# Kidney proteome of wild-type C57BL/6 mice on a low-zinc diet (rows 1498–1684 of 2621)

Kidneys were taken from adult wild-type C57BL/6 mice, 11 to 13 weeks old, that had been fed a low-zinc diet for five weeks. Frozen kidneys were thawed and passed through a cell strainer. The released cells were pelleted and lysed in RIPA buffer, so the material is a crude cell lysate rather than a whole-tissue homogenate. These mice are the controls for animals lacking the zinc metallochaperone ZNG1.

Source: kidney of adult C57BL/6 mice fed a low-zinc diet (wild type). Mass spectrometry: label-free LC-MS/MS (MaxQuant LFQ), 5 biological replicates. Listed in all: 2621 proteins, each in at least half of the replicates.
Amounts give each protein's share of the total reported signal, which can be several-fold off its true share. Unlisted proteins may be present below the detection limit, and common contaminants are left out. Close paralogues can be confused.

Serine/threonine-protein kinase PRP4 homolog (Prp4k) [Q61136]: 45 ppm; Syntaxin-4 (Stx4) [P70452]: 45 ppm; U6 snRNA-associated Sm-like protein LSm8 (Lsm8) [Q6ZWM4]: 45 ppm, found in 4 of 5; Mitochondrial fission regulator 1-like (Mtfr1l) [Q9CWE0]: 45 ppm; Small ribosomal subunit protein eS28 (Rps28) [P62858]: 45 ppm; PDZ domain-containing protein GIPC2 (Gipc2) [Q9Z2H7]: 45 ppm; Lysophosphatidylserine lipase ABHD12 (Abhd12) [Q99LR1]: 45 ppm; Coatomer subunit gamma-1 (Copg1) [Q9QZE5]: 45 ppm; Carbonic anhydrase 4 (Ca4) [Q64444]: 45 ppm; Chromobox protein homolog 3 (Cbx3) [P23198]: 45 ppm.
Nuclear pore complex protein Nup214 (Nup214) [Q80U93]: 45 ppm; Large ribosomal subunit protein mL65 (Mrps30) [Q9D0G0]: 45 ppm; Monocarboxylate transporter 10 (Slc16a10) [Q3U9N9]: 45 ppm; Putative RNA-binding protein Luc7-like 2 (Luc7l2) [Q7TNC4]: 45 ppm; Serine/threonine-protein phosphatase 2A catalytic subunit beta isoform (Ppp2cb) [P62715]: 45 ppm; Phosphoenolpyruvate carboxykinase [GTP], mitochondrial (Pck2) [Q8BH04]: 44 ppm; Voltage-gated monoatomic cation channel TMEM109 (Tmem109) [Q3UBX0]: 44 ppm, found in 4 of 5; Phytanoyl-CoA dioxygenase, peroxisomal (Phyh) [O35386]: 44 ppm; CDP-diacylglycerol--inositol 3-phosphatidyltransferase (Cdipt) [Q8VDP6]: 44 ppm; Signal recognition particle receptor subunit beta (Srprb) [P47758]: 44 ppm, found in 4 of 5.
Ras GTPase-activating protein-binding protein 1 (G3bp1) [P97855]: 44 ppm; Peptidyl-prolyl cis-trans isomerase FKBP8 (Fkbp8) [O35465]: 44 ppm; Peroxisomal membrane protein 4 (Pxmp4) [Q9JJW0]: 44 ppm; Tensin-2 (Tns2) [Q8CGB6]: 44 ppm; Calcium homeostasis endoplasmic reticulum protein (Cherp) [Q8CGZ0]: 44 ppm; Casein kinase I isoform alpha (Csnk1a1) [Q8BK63]: 44 ppm; DnaJ homolog subfamily B member 11 (Dnajb11) [Q99KV1]: 44 ppm; [Pyruvate dehydrogenase (acetyl-transferring)] kinase isozyme 1, mitochondrial (Pdk1) [Q8BFP9]: 44 ppm; Insulin-like growth factor 1 receptor (Igf1r) [Q60751]: 43 ppm; FAST kinase domain-containing protein 4 (Tbrg4) [Q91YM4]: 43 ppm.
Nicastrin (Ncstn) [P57716]: 43 ppm; FAST kinase domain-containing protein 5, mitochondrial (Fastkd5) [Q7TMV3]: 43 ppm, found in 3 of 5; NADH dehydrogenase [ubiquinone] 1 alpha subcomplex assembly factor 3 (Ndufaf3) [Q9JKL4]: 43 ppm; Mitochondrial disaggregase (Clpb) [Q60649]: 43 ppm; Erbin (Erbin) [Q80TH2]: 43 ppm; Ras-related protein Rab-5A (Rab5a) [Q9CQD1]: 43 ppm; Proliferation-associated protein 2G4 (Pa2g4) [P50580]: 43 ppm; Monoglyceride lipase (Mgll) [O35678]: 43 ppm; Armadillo repeat-containing protein 10 (Armc10) [Q9D0L7]: 43 ppm; Tetraspanin-8 (Tspan8) [Q8R3G9]: 43 ppm.
Acetyl-coenzyme A thioesterase (Acot12) [Q9DBK0]: 43 ppm; Monocarboxylate transporter 2 (Slc16a7) [O70451]: 42 ppm; Integrator complex subunit 3 (Ints3) [Q7TPD0]: 42 ppm; Amine oxidase [flavin-containing] B (Maob) [Q8BW75]: 42 ppm; 26S proteasome non-ATPase regulatory subunit 3 (Psmd3) [P14685]: 42 ppm; Epidermal growth factor receptor kinase substrate 8 (Eps8) [Q08509]: 42 ppm; Slc35a4 [A0A087WQH8]: 42 ppm; Mitochondrial import inner membrane translocase subunit Tim23 (Timm23) [Q9WTQ8]: 42 ppm; Solute carrier family 22 (organic cation transporter), member 26 (Slc22a26) [E9Q6M5]: 42 ppm; NLR family member X1 (Nlrx1) [Q3TL44]: 42 ppm.
Stomatin (Stom) [P54116]: 42 ppm; 5'-3' exoribonuclease 2 (Xrn2) [Q9DBR1]: 42 ppm; Ethylmalonyl-CoA decarboxylase (Echdc1) [Q9D9V3]: 42 ppm; Ras-related protein R-Ras (Rras) [P10833]: 42 ppm; Dehydrogenase/reductase SDR family member 7B (Dhrs7b) [Q99J47]: 42 ppm; Cleavage stimulation factor subunit 3 (Cstf3) [Q99LI7]: 42 ppm; F-BAR domain only protein 2 (Fcho2) [Q3UQN2]: 41 ppm; Suppressor of tumorigenicity 14 protein homolog (St14) [P56677]: 41 ppm; Zinc finger and BTB domain-containing protein 20 (Zbtb20) [Q8K0L9]: 41 ppm; Mitochondrial chaperone BCS1 (Bcs1l) [Q9CZP5]: 41 ppm.
Receptor expression-enhancing protein (Reep5) [G3X8R0]: 41 ppm, found in 4 of 5; UDP-glucuronosyltransferase 1A6 (Ugt1a6) [Q64435]: 41 ppm; Lymphocyte antigen 6C1 (Ly6c1) [P0CW02]: 41 ppm; Kinectin (Ktn1) [Q61595]: 41 ppm, found in 4 of 5; Protein phosphatase 1 regulatory subunit 12A (Ppp1r12a) [Q9DBR7]: 41 ppm; Transmembrane protein 205 (Tmem205) [Q91XE8]: 41 ppm, found in 4 of 5; Ubiquitin-conjugating enzyme E2 N (Ube2n) [P61089]: 41 ppm; Heme-binding protein 1 (Hebp1) [Q9R257]: 41 ppm; Large ribosomal subunit protein eL28 (Rpl28) [P41105]: 41 ppm; Sphingomyelin phosphodiesterase 2 (Smpd2) [O70572]: 41 ppm.
Coronin-1C (Coro1c) [Q9WUM4]: 41 ppm; Transcription factor BTF3 homolog 4 (Btf3l4) [Q9CQH7]: 41 ppm; NADH dehydrogenase [ubiquinone] 1 alpha subcomplex assembly factor 4 (Ndufaf4) [Q9D1H6]: 40 ppm; Epidermal growth factor receptor kinase substrate 8-like protein 2 (Eps8l2) [Q99K30]: 40 ppm; Pleckstrin homology-like domain family B member 2 (Phldb2) [Q8K1N2]: 40 ppm; Apolipoprotein E (Apoe) [P08226]: 40 ppm; Dolichyl-phosphate beta-glucosyltransferase (Alg5) [Q9DB25]: 40 ppm; Putative lipid scramblase CLPTM1 (Clptm1) [Q8VBZ3]: 40 ppm; Pre-mRNA-splicing factor SPF27 (Bcas2) [Q9D287]: 40 ppm; Multidrug resistance-associated protein 1 (Abcc1) [O35379]: 40 ppm.
Patatin-like phospholipase domain-containing protein 6 (Pnpla6) [Q3TRM4]: 40 ppm; Actin-related protein 2/3 complex subunit 5 (Arpc5) [Q9CPW4]: 40 ppm; Alpha-1-syntrophin (Snta1) [Q61234]: 40 ppm; Nucleoporin Nup43 (Nup43) [P59235]: 40 ppm; Ceramide synthase 2 (Cers2) [Q924Z4]: 40 ppm; Phospholipid phosphatase 3 (Plpp3) [Q99JY8]: 39 ppm; Beta-centractin (Actr1b) [Q8R5C5]: 39 ppm; Large ribosomal subunit protein uL1m (Mrpl1) [Q99N96]: 39 ppm; APOBEC1 complementation factor (A1cf) [Q5YD48]: 39 ppm; Endoplasmic reticulum aminopeptidase 1 (Erap1) [Q9EQH2]: 39 ppm.
Pro-epidermal growth factor (Egf) [P01132]: 39 ppm; ER membrane protein complex subunit 3 (Emc3) [Q99KI3]: 39 ppm; Cleavage stimulation factor subunit 2 (Cstf2) [Q8BIQ5]: 39 ppm; Mitochondrial glutamate carrier 1 (Slc25a22) [Q9D6M3]: 39 ppm; Phospholipid scramblase 1 (Plscr1) [Q9JJ00]: 39 ppm; EH domain-containing protein 2 (Ehd2) [Q8BH64]: 39 ppm; Exocyst complex component 3-like 2 (Exoc3l2) [D3YUP5]: 39 ppm; UBX domain-containing protein 4 (Ubxn4) [Q8VCH8]: 39 ppm; Elongation factor 1-delta (Eef1d) [P57776]: 39 ppm; Epidermal growth factor receptor substrate 15 (Eps15) [P42567]: 39 ppm.
RNA transcription, translation and transport factor protein (RTRAF) [Q9CQE8]: 39 ppm; Serine hydrolase-like protein (Serhl) [Q9EPB5]: 38 ppm; Collagen alpha-3(VI) chain (Col6a3) [E9PWQ3]: 38 ppm; Pleckstrin homology domain-containing family G member 3 (Plekhg3) [Q4VAC9]: 38 ppm; Proteasome subunit alpha type-6 (Psma6) [Q9QUM9]: 38 ppm; 2-methoxy-6-polyprenyl-1,4-benzoquinol methylase, mitochondrial (Coq5) [Q9CXI0]: 38 ppm; Ras-related protein Rab-5B (Rab5b) [P61021]: 38 ppm, found in 4 of 5; Prostaglandin E synthase 3 (Ptges3) [Q9R0Q7]: 38 ppm; Ankycorbin (Rai14) [Q9EP71]: 38 ppm; Hsc70-interacting protein (St13) [Q99L47]: 38 ppm.
Small ribosomal subunit protein mS27 (Mrps27) [Q8BK72]: 38 ppm; Stress-induced-phosphoprotein 1 (Stip1) [Q60864]: 38 ppm; Endoglin (Eng) [Q63961]: 38 ppm, found in 4 of 5; Transmembrane protein 126A (Tmem126a) [Q9D8Y1]: 38 ppm; Lysosomal protective protein (Ctsa) [P16675]: 38 ppm; Calcium load-activated calcium channel (Tmco1) [Q921L3]: 38 ppm, found in 4 of 5; Thioredoxin reductase-like selenoprotein T (Selenot) [P62342]: 38 ppm; ATP-dependent zinc metalloprotease YME1L1 (Yme1l1) [O88967]: 37 ppm; Small ribosomal subunit protein mS35 (Mrps35) [Q8BJZ4]: 37 ppm; Plasminogen (Plg) [P20918]: 37 ppm.
Mitochondrial import inner membrane translocase subunit Tim17-B (Timm17b) [Q9Z0V7]: 37 ppm; Protein FAM210A (Fam210a) [Q8BGY7]: 37 ppm, found in 4 of 5; UTP--glucose-1-phosphate uridylyltransferase (Ugp2) [Q91ZJ5]: 37 ppm; Chondroitin sulfate proteoglycan 4 (Cspg4) [Q8VHY0]: 37 ppm; Acyl-coenzyme A thioesterase 8 (Acot8) [P58137]: 37 ppm; Proteasome subunit alpha type-1 (Psma1) [Q9R1P4]: 37 ppm; Cordon-bleu protein-like 1 (Cobll1) [Q3UMF0]: 37 ppm; Nucleoporin NDC1 (Ndc1) [Q8VCB1]: 37 ppm; Dolichyl-diphosphooligosaccharide--protein glycosyltransferase subunit DAD1 (Dad1) [P61804]: 37 ppm; Nucleolysin TIAR (Tial1) [P70318]: 37 ppm.
DnaJ homolog subfamily C member 5 (Dnajc5) [P60904]: 37 ppm; F-actin-capping protein subunit alpha-1 (Capza1) [P47753]: 37 ppm; Mesencephalic astrocyte-derived neurotrophic factor (Manf) [Q9CXI5]: 37 ppm; 3-hydroxyanthranilate 3,4-dioxygenase (Haao) [Q78JT3]: 37 ppm; Syntaxin-12 (Stx12) [Q9ER00]: 37 ppm; Eukaryotic translation initiation factor 3 subunit C (Eif3c) [Q8R1B4]: 36 ppm; UDP-glucose 6-dehydrogenase (Ugdh) [O70475]: 36 ppm; KH domain-containing RNA-binding protein QKI (Qki) [Q9QYS9]: 36 ppm; PAX3- and PAX7-binding protein 1 (Paxbp1) [P58501]: 36 ppm; 3 beta-hydroxysteroid dehydrogenase/Delta 5-->4-isomerase type 3 (Hsd3b3/Hsd3b2) [P26150]: 36 ppm.
Mitochondrial calcium uniporter regulator 1 (Mcur1) [Q9CXD6]: 36 ppm; Choline transporter-like protein 4 (Slc44a4) [Q91VA1]: 36 ppm, found in 4 of 5; Haloacid dehalogenase-like hydrolase domain-containing 5 (Hdhd5) [Q91WM2]: 36 ppm; Perilipin-1 (Plin1) [Q8CGN5]: 36 ppm; Dihydroorotate dehydrogenase (quinone), mitochondrial (Dhodh) [O35435]: 36 ppm; Protein MIX23 (Mix23) [Q8R3Q6]: 36 ppm; Purine nucleoside phosphorylase (Pnp) [P23492]: 36 ppm; Peptidyl-prolyl cis-trans isomerase F, mitochondrial (Ppif) [Q99KR7]: 36 ppm; Cytochrome c oxidase assembly factor 7 (Coa7) [Q921H9]: 36 ppm, found in 4 of 5; Nucleoside diphosphate kinase A (Nme1) [P15532]: 36 ppm, found in 4 of 5.
BTB/POZ domain-containing protein KCTD12 (Kctd12) [Q6WVG3]: 36 ppm; Serine hydroxymethyltransferase, cytosolic (Shmt1) [P50431]: 36 ppm; Aspartate--tRNA ligase, cytoplasmic (Dars1) [Q922B2]: 36 ppm; Pre-mRNA-splicing factor 38B (Prpf38b) [Q80SY5]: 36 ppm; Large ribosomal subunit protein mL39 (Mrpl39) [Q9JKF7]: 36 ppm; Importin subunit alpha-4 (Kpna3) [O35344]: 36 ppm; Cold-inducible RNA-binding protein (Cirbp) [P60824]: 36 ppm; Glutathione S-transferase A3 (Gsta3) [P30115]: 36 ppm; Ubiquinone biosynthesis monooxygenase COQ6, mitochondrial (Coq6) [Q8R1S0]: 36 ppm; Translational activator of cytochrome c oxidase 1 (Taco1) [Q8K0Z7]: 35 ppm.
PDZ and LIM domain protein 5 (Pdlim5) [Q8CI51]: 35 ppm; Cyclin-G-associated kinase (Gak) [Q99KY4]: 35 ppm; SWI/SNF-related matrix-associated actin-dependent regulator of chromatin subfamily A member 4 (Smarca4) [Q3TKT4]: 35 ppm; ADP-ribosylation factor 6 (Arf6) [P62331]: 35 ppm; AFG1-like ATPase (Afg1l) [Q3V384]: 35 ppm; Mannose-P-dolichol utilization defect 1 protein (Mpdu1) [Q9R0Q9]: 35 ppm; Xaa-Pro aminopeptidase 2 (Xpnpep2) [B1AVD1]: 35 ppm; NPC intracellular cholesterol transporter 2 (Npc2) [Q9Z0J0]: 35 ppm; Kininogen-1 (Kng1) [O08677]: 35 ppm; Supervillin (Svil) [Q8K4L3]: 35 ppm, found in 4 of 5.
Small ribosomal subunit protein uS5m (Mrps5) [Q99N87]: 35 ppm; Importin-7 (Ipo7) [Q9EPL8]: 35 ppm; Calumenin (Calu) [O35887]: 35 ppm; EF-hand domain-containing protein D1 (Efhd1) [Q9D4J1]: 35 ppm; Sorting nexin-3 (Snx3) [O70492]: 35 ppm; Tumor protein D52 (Tpd52) [Q62393]: 35 ppm; THO complex subunit 3 (Thoc3) [Q8VE80]: 34 ppm; Large ribosomal subunit protein eL34 (Rpl34) [Q9D1R9]: 34 ppm, found in 4 of 5; Probable leucine--tRNA ligase, mitochondrial (Lars2) [Q8VDC0]: 34 ppm; 5'-AMP-activated protein kinase subunit gamma-1 (Prkag1) [O54950]: 34 ppm, found in 4 of 5.
Transmembrane 9 superfamily member 3 (Tm9sf3) [Q9ET30]: 34 ppm; Chromatin target of PRMT1 protein (Chtop) [Q9CY57]: 34 ppm; Solute carrier family 2, facilitated glucose transporter member 1 (Slc2a1) [P17809]: 34 ppm, found in 4 of 5; Transcription elongation regulator 1 (Tcerg1) [Q8CGF7]: 34 ppm; Eukaryotic translation initiation factor 3 subunit B (Eif3b) [Q8JZQ9]: 34 ppm; G-rich sequence factor 1 (Grsf1) [Q8C5Q4]: 34 ppm; E3 ubiquitin-protein ligase MARCHF5 (Marchf5) [Q3KNM2]: 34 ppm.